== Rattus norvegicus Prmt5, Protein arginine N-methyltransferase 5 [D4A0E8] ==

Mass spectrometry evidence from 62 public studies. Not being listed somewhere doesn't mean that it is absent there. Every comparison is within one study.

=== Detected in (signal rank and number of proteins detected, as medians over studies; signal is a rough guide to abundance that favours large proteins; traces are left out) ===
heart primordium [#620 of 7200 (1 study)]
primitive heart tube [#860 of 7100 (1 study)]
PC12 cells [#870 of 3700 (2 studies, 820 to 920)]
astrocytes [#950 of 3700 (1 study)]
testis [#1100 of 4400 (2 studies, 960 to 1300)]
frontal cortex [#1300 of 5800 (2 studies, 1200 to 1400)]
spermatids [#1100 of 4200 (1 study)]
cortical neurons [#1000 of 3300 (2 studies, 910 to 1100)]
RCS cells [#1100 of 3400 (1 study)]
spermatocytes [#1200 of 4300 (1 study)]
oligodendrocyte precursor cells [#1100 of 3400 (1 study)]
cultured neuronal cells [#1600 of 6300 (1 study)]
medial amygdala [#1400 of 4500 (1 study)]
thymus [#1400 of 3800 (1 study)]
INS-1 cells [#1600 of 5000 (1 study)]
cardiomyocytes [#1400 of 4000 (3 studies, 1200 to 2700)]
hippocampus [#1500 of 4600 (8 studies, middle half 1200 to 1700)]
ovary [#1100 of 2400 (1 study)]
kidney [#2000 of 7300 (3 studies, 2000 to 2500)]
lung [#2100 of 7600 (2 studies, 1600 to 2600)]
neurointermediate lobe of pituitary [#2100 of 7400 (2 studies, 1500 to 2600)]
right atrium [#1900 of 5700 (1 study)]
left ventricle [#1800 of 5400 (1 study)]
left atrium [#1900 of 5600 (1 study)]
NR8383 cells [#2000 of 6000 (1 study)]
trigeminal ganglion [#1800 of 4800 (1 study)]
cardiac fibroblasts [#1400 of 2800 (1 study)]
nucleus accumbens [#2100 of 5900 (2 studies, 1100 to 3100)]
R28 cells [#1800 of 4200 (1 study)]
spinal cord [#2200 of 6700 (2 studies, 2000 to 2500)]
right ventricle [#2000 of 5300 (1 study)]
INS-1E cells [#2800 of 10000 (1 study)]
Sertoli cells [#2000 of 4400 (1 study)]
cardiomyocyte-neuron co-culture [#1500 of 2500 (1 study)]
skeletal muscle [#1800 of 3400 (1 study)]
heart left ventricle [#1900 of 3300 (4 studies, 1800 to 2100)]
brain [#2100 of 3900 (3 studies, 1700 to 2400)]
liver [#2600 of 5900 (2 studies, 2300 to 3000)]
neocortex [#2000 of 3300 (1 study)]
heart [#2500 of 4600 (5 studies, 1000 to 2500)]
medial prefrontal cortex [#2500 of 4500 (1 study)]
bone marrow mesenchymal stromal cells [#3200 of 7300 (1 study)]
atrial cardiomyocytes [#2600 of 4400 (1 study)]
kidney tubules [#3200 of 5900 (1 study)]
prostate [#2600 of 3900 (1 study)]
submandibular gland [#2900 of 4700 (1 study)]
cerebral cortex [#2700 of 3900 (1 study)]
cerebellar white matter [#3300 of 4900 (1 study)]
glomerulus [#3900 of 6200 (1 study)]

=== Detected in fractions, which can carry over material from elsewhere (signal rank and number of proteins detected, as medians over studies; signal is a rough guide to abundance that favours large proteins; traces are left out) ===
INS-1E cells, cytoplasm [#1500 of 6800 (1 study)]
frontal cortex, synaptosomes [#1700 of 6700 (1 study)]
L6 myoblasts, membranes [#1800 of 6200 (1 study)]

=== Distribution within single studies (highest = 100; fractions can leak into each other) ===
testis 100, skeletal muscle 39, kidney 27, lung 24
fractions of INS-1E cells: cytoplasm 100, whole 36, nucleus 8, membranes 7

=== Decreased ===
membrane-enriched fraction of rat L6 myoblast cell line differentiated into myotubes | 3 days of differentiation vs undifferentiated myoblasts | 1.3x (n=3)

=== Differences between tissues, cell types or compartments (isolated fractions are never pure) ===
Rattus norvegicus INS-1E cells | cytoplasm vs total lysate | 2x higher (n=3)
Rattus norvegicus INS-1E cells | membrane fraction vs total lysate | 6.3x lower (n=3)
Rattus norvegicus INS-1E cells | nucleus vs total lysate | 4.8x lower (n=3)
Rattus norvegicus | leg muscle vs kidney | 1.6x higher (n=4)
Rattus norvegicus | testis vs kidney | 3.7x higher (n=4)